# UGT73B2 UDP-glucosyl transferase 73B2, Arabidopsis thaliana [Q94C57]

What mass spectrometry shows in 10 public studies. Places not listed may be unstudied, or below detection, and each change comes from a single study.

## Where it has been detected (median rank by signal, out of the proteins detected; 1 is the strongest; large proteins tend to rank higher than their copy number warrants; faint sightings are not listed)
  shoot [rank 3400 of 6100 (2 studies, 3300 to 3400)]
  root [rank 4000 of 6600 (5 studies, 1800 to 5400)]
  seedling [rank 4100 of 6400 (2 studies, 3600 to 4700)]
  whole plant [rank 4900 of 7700 (2 studies, 2800 to 6900)]

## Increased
  leaves of 28-day-old Arabidopsis thaliana plants | pNHP1 line vs wild type | quantified only in pNHP1 (n=3)
  leaves of 28-day-old Arabidopsis thaliana plants | pNHP2 line vs wild type | quantified only in pNHP2 (n=3)
  Arabidopsis thaliana Col-0 plants | nitrogen starvation vs control with nitrogen | 3× (n=4)
  Arabidopsis thaliana plants | nitrogen starvation vs control with nitrogen, in atg5 knockout | 2.8× (n=4)
  Arabidopsis thaliana plants | nitrogen starvation vs control with nitrogen, in atg7 knockout | 2.3× (n=4)
  Arabidopsis thaliana plants | nitrogen starvation vs control with nitrogen, in atg8 nine-gene mutant | 4× (n=4)